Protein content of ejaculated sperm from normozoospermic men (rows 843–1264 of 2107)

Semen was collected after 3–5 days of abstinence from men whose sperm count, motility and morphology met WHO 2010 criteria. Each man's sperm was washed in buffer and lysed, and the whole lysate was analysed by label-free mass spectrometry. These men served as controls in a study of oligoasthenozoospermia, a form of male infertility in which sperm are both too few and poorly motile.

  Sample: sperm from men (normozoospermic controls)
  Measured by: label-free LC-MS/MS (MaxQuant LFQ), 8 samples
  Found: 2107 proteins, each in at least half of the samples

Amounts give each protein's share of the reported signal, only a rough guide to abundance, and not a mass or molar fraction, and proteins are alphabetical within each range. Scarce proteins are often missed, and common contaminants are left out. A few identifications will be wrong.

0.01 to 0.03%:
  ACAA2 [P42765]
  ACAD9 [Q9H845]
  ACOT7 [O00154]
  ACTR1B [P42025]
  AHCYL1 [O43865]
  AIMP1 [Q12904]
  AIP [O00170]
  AK7 [Q96M32]
  AK8 [Q96MA6]
  AK9 [Q5TCS8]
  AMBP [P02760]
  ANXA11 [P50995]
  ANXA7 [P20073]
  AOC1 [P19801]
  AP2B1 [P63010]
  AQP7/AQP7B [O14520]
  ARAF [P10398]
  ARCN1 [P48444]
  ARFGEF2 [Q9Y6D5]
  ARFIP1 [P53367]
  ARHGAP1 [Q07960]
  ARMC6 [Q6NXE6]
  ARMT1 [Q9H993]
  ARPC2 [O15144]
  ART3 [Q13508]
  ATG4B [Q9Y4P1]
  ATIC [P31939]
  ATL3 [Q6DD88]
  ATP1A3 [P13637]
  ATP2A2 [P16615]
  ATP5PF [P18859]
  ATP6V0A1 [Q93050]
  ATP6V1H [Q9UI12]
  ATP9A [O75110]
  ATRN [O75882]
  BAG6 [P46379]
  BAIAP2 [Q9UQB8]
  BROX [Q5VW32]
  BZW1 [Q7L1Q6]
  C1QBP [Q07021]
  CACYBP [Q9HB71]
  CAMK2D [Q13557]
  CAMK4 [Q16566]
  CAPG [P40121]
  CAPN1 [P07384]
  CAPZA2 [P47755]
  CARS1 [P49589]
  CBR3 [O75828]
  CCDC188 [H7C350]
  CD2AP [Q9Y5K6]
  CD38 [P28907]
  CD46 [P15529]
  CD81 [P60033]
  CDC42 [P60953]
  CDC42BPB [Q9Y5S2]
  CFAP410 [O43822]
  CFAP57 [Q96MR6]
  CFAP65 [Q6ZU64]
  CHCHD6 [Q9BRQ6]
  CHID1 [Q9BWS9]
  CHMP5 [Q9NZZ3]
  CIMAP1B [A8MYP8]
  CLIC3 [O95833]
  CLIC4 [Q9Y696]
  CMBL [Q96DG6]
  CMPK1 [P30085]
  CMTM1 [Q8IZ96]
  COMT [P21964]
  COPB1 [P53618]
  COPZ1 [P61923]
  CP [P00450]
  CPNE3 [O75131]
  CRISPLD2 [Q9H0B8]
  CRYL1 [Q9Y2S2]
  CSNK2A1/CSNK2A3 [P68400]
  CSNK2A2 [P19784]
  CST4 [P01036]
  CTSF [Q9UBX1]
  CXCL16 [Q9H2A7]
  CYC1 [P08574]
  CYFIP1 [Q7L576]
  CYLC1 [P35663]
  CYLC2 [Q14093]
  DCDC2C [A8MYV0]
  DCTN2 [Q13561]
  DCTN3 [O75935]
  DDAH2 [O95865]
  DDB1 [Q16531]
  DDX1 [Q92499]
  DHRS11 [Q6UWP2]
  DHRS7 [Q9Y394]
  DHRS7B [Q6IAN0]
  DMXL1 [Q9Y485]
  DNAH10 [Q8IVF4]
  DNAH12 [Q6ZR08]
  DNAH2 [Q9P225]
  DNAH3 [Q8TD57]
  DNAH6 [Q9C0G6]
  DNAI1 [Q9UI46]
  DNAJB11 [Q9UBS4]
  DNAJB13 [P59910]
  DNAJC11 [Q9NVH1]
  DNAJC5 [Q9H3Z4]
  DNAJC9 [Q8WXX5]
  DPP3 [Q9NY33]
  DPP7 [Q9UHL4]
  DPYSL3 [Q14195]
  DTYMK [P23919]
  DUSP3 [P51452]
  DYNLT2 [Q8IZS6]
  EDDM3B [P56851]
  EEF1B2 [P24534]
  EFCAB14 [O75071]
  EFCAB3 [Q8N7B9]
  EFR3A [Q14156]
  EHD1 [Q9H4M9]
  EHD4 [Q9H223]
  EIF2S1 [P05198]
  EIF2S2 [P20042]
  EIF3C/EIF3CL [Q99613]
  EIF3K [Q9UBQ5]
  EIF4A2 [Q14240]
  EIF4G1 [Q04637]
  ELAPOR1 [Q6UXG2]
  EML2 [O95834]
  ENKUR [Q8TC29]
  ERLIN1 [O75477]
  ETF1 [P62495]
  FAAH [O00519]
  FAF1 [Q9UNN5]
  FAH [P16930]
  FAHD2A [Q96GK7]
  FAM170A [A1A519]
  FAM177A1 [Q8N128]
  FARSA [Q9Y285]
  FBXL8 [Q96CD0]
  FDPS [P14324]
  FKBP1A [P62942]
  FLII [Q13045]
  FTH1 [P02794]
  FUCA1 [P04066]
  GALM [Q96C23]
  GARIN6 [Q8NEG0]
  GDF15 [Q99988]
  GET4 [Q7L5D6]
  GGCT [O75223]
  GGH [Q92820]
  GGPS1 [O95749]
  GMPR [P36959]
  GNA11 [P29992]
  GNAQ [P50148]
  GNG12 [Q9UBI6]
  GNMT [Q14749]
  GNPDA2 [Q8TDQ7]
  GPX1 [P07203]
  GSK3A [P49840]
  GSN [P06396]
  GSPT1 [P15170]
  GYG1 [P46976]
  HADH [Q16836]
  HEBP1 [Q9NRV9]
  HECTD4 [Q9Y4D8]
  HERC4 [Q5GLZ8]
  HEXA [P06865]
  HEXB [P07686]
  HGD [Q93099]
  HIBADH [P31937]
  HID1 [Q8IV36]
  HINT2 [Q9BX68]
  HM13 [Q8TCT9]
  HMOX2 [P30519]
  HSPH1 [Q92598]
  HUWE1 [Q7Z6Z7]
  IARS1 [P41252]
  IDE [P14735]
  IGHA1 [P01876]
  IPO7 [O95373]
  IQCG [Q9H095]
  IZUMO4 [Q1ZYL8]
  KIF9 [Q9HAQ2]
  KIFBP [Q96EK5]
  KLC2 [Q9H0B6]
  KLK2 [P20151]
  KNG1 [P01042]
  KPNA4 [O00629]
  KRT8 [P05787]
  LAMB2 [P55268]
  LANCL2 [Q9NS86]
  LARS1 [Q9P2J5]
  LCN2 [P80188]
  LETM1 [O95202]
  LIPI [Q6XZB0]
  LPCAT3 [Q6P1A2]
  LPP [Q93052]
  LRBA [P50851]
  LRRC23 [Q53EV4]
  LRRC57 [Q8N9N7]
  LYZL4 [Q96KX0]
  MAP2K2 [P36507]
  MAPK1 [P28482]
  MAT2B [Q9NZL9]
  MDK [P21741]
  MLEC [Q14165]
  MLPH [Q9BV36]
  MOGS [Q13724]
  MPC1L [P0DKB6]
  MPDU1 [O75352]
  MPO [P05164]
  MPST [P25325]
  MROH2B [Q7Z745]
  MTHFD1 [P11586]
  MVD [P53602]
  MYDGF [Q969H8]
  MYH10 [P35580]
  MYH14 [Q7Z406]
  MYL12A/MYL12B/MYL9 [P19105]
  MYO1D [O94832]
  MYO3B [Q8WXR4]
  MYO5C [Q9NQX4]
  MYOF [Q9NZM1]
  NARS1 [O43776]
  NCKAP1 [Q9Y2A7]
  NCSTN [Q92542]
  NDUFA11 [Q86Y39]
  NDUFB10 [O96000]
  NDUFB3 [O43676]
  NDUFB4 [O95168]
  NDUFB9 [Q9Y6M9]
  NFS1 [Q9Y697]
  NHLRC2 [Q8NBF2]
  NPIPB6 [E9PJ23]
  NSFL1C [Q9UNZ2]
  NTMT1 [Q9BV86]
  NUBP1 [P53384]
  NUBP2 [Q9Y5Y2]
  NUCB1 [Q02818]
  NUP35 [Q8NFH5]
  NUP88 [Q99567]
  NUP98 [P52948]
  OLA1 [Q9NTK5]
  OLFM4 [Q6UX06]
  OSBP [P22059]
  OTUB2 [Q96DC9]
  P3R3URF-PIK3R3 [F6TDL0]
  PABPC1 [P11940]
  PATE3 [B3GLJ2]
  PCYOX1 [Q9UHG3]
  PEX11B [O96011]
  PFKFB2 [O60825]
  PGAM2 [P15259]
  PGAM5 [Q96HS1]
  PGM1 [P36871]
  PIAS2 [O75928]
  PIP4K2C [Q8TBX8]
  PLAA [Q9Y263]
  PLIN3 [O60664]
  PMM2 [O15305]
  POC1B [Q8TC44]
  PPA1 [Q15181]
  PPA2 [Q9H2U2]
  PPM1A [P35813]
  PPP2CB [P62714]
  PPP2R5A [Q15172]
  PPP2R5D [Q14738]
  PPP3CA [Q08209]
  PPP6C [O00743]
  PRKACG [P22612]
  PRKAG1 [P54619]
  PRKRA [O75569]
  PRPS2 [P11908]
  PRSS37 [A4D1T9]
  PRUNE1 [Q86TP1]
  PSAT1 [Q9Y617]
  PSD3 [Q9NYI0]
  PSMD4 [P55036]
  PSME1 [Q06323]
  PSMF1 [Q92530]
  PTDSS2 [Q9BVG9]
  PTGDS [P41222]
  PTGES [O14684]
  PTPN12 [Q05209]
  PTRHD1 [Q6GMV3]
  PTTG1IP [P53801]
  PYCR3 [Q53H96]
  PYGL [P06737]
  QARS1 [P47897]
  RAB13 [P51153]
  RAB28 [P51157]
  RAB4A [P20338]
  RAB5B [P61020]
  REEP5 [Q00765]
  REG3G [Q6UW15]
  RIBC1 [Q8N443]
  RIBC2 [Q9H4K1]
  ROPN1L [Q96C74]
  RPL10 [F8W7C6]
  RPL10A [P62906]
  RPL17 [P18621]
  RPL19 [P84098]
  RPL23A [P62750]
  RPL24 [P83731]
  RPL3 [P39023]
  RPL32 [P62910]
  RPL35A [P18077]
  RPL5 [P46777]
  RPS13 [P62277]
  RPS15A [P62244]
  RPS5 [P46782]
  RPS6KA3 [P51812]
  RPS7 [P62081]
  RRAS [P10301]
  RSPH14 [Q9UHP6]
  RSPH3 [Q86UC2]
  RSPH6A [Q9H0K4]
  S100A9 [P06702]
  SACM1L [Q9NTJ5]
  SAXO3 [A0A1B0GTJ6]
  SBDS [Q9Y3A5]
  SCFD1 [Q8WVM8]
  SCPEP1 [Q9HB40]
  SCRN1 [Q12765]
  SDCBP [O00560]
  SEC14L1 [Q92503]
  SEC14L2 [O76054]
  SEC61G [P60059]
  SEC63 [Q9UGP8]
  SELENBP1 [Q13228]
  SEPTIN10 [Q9P0V9]
  SEPTIN7 [Q16181]
  SERPINF2 [P08697]
  SH3GLB1 [Q9Y371]
  SHMT1 [P34896]
  SIL1 [Q9H173]
  SKIC3 [Q6PGP7]
  SKIC8 [Q9GZS3]
  SKP1 [P63208]
  SLC16A1 [P53985]
  SLC25A1 [P53007]
  SLC25A13 [Q9UJS0]
  SLC25A20 [O43772]
  SLC44A4 [Q53GD3]
  SLCO6A1 [Q86UG4]
  SMPD4 [Q9NXE4]
  SMPDL3B [Q92485]
  SMS [P52788]
  SNAP23 [O00161]
  SNX2 [O60749]
  SNX5 [Q9Y5X3]
  SNX9 [Q9Y5X1]
  SPAG4 [Q9NPE6]
  SPAG8 [Q99932]
  SPANXA1 [Q9NS26]
  SPATA20 [Q8TB22]
  SPATA31C2 [B4DYI2]
  SPATA31E1 [Q6ZUB1]
  SPATA31J1 [A6NFR6]
  SPCS2 [Q15005]
  SPESP1 [Q6UW49]
  SPINK2 [P20155]
  SPMIP4 [Q8N865]
  SPMIP7 [A4D263]
  SPR [P35270]
  SRC [P12931]
  SRI [P30626]
  SSNA1 [O43805]
  STARD10 [Q9Y365]
  STAT1 [P42224]
  STAT3 [P40763]
  STK39 [Q9UEW8]
  STRAP [Q9Y3F4]
  STT3A [P46977]
  STX12 [Q86Y82]
  STXBP2 [Q15833]
  SUGT1 [Q9Y2Z0]
  SYTL4 [Q96C24]
  TARS1 [P26639]
  TBC1D4 [O60343]
  TBCD [Q9BTW9]
  TBCE [Q15813]
  TC2N [Q8N9U0]
  TEKTIP1 [A6NCJ1]
  TEX44 [Q53QW1]
  TFAM [Q00059]
  THTPA [Q9BU02]
  TIMP3 [P35625]
  TKTL2 [Q9H0I9]
  TLE4/TLE1 [Q04727]
  TLN1 [Q9Y490]
  TMCO5A [Q8N6Q1]
  TMED2 [Q15363]
  TMED4 [Q7Z7H5]
  TMEM126A [Q9H061]
  TMEM209 [Q96SK2]
  TMEM30A [Q9NV96]
  TMEM63A [O94886]
  TOMM22 [Q9NS69]
  TOMM40 [O96008]
  TPM3 [P06753]
  TRAP1 [Q12931]
  TRAPPC3 [O43617]
  TRIP13 [Q15645]
  TSSK1B [Q9BXA7]
  TSSK6 [Q9BXA6]
  TUBA1A [Q71U36]
  TUFM [P49411]
  UBA5 [Q9GZZ9]
  UBE2M [P61081]
  UBE2V1 [Q13404]
  UBXN6 [Q9BZV1]
  UCHL1 [P09936]
  UFD1 [Q92890]
  UQCRQ [O14949]
  USO1 [O60763]
  VAPB [O95292]
  VRK3 [Q8IV63]
  VTN [P04004]
  WBP2NL [Q6ICG8]
  WDR77 [Q9BQA1]
  XPO1 [O14980]
  YARS1 [P54577]
  YWHAH [Q04917]
  ZG16B [Q96DA0]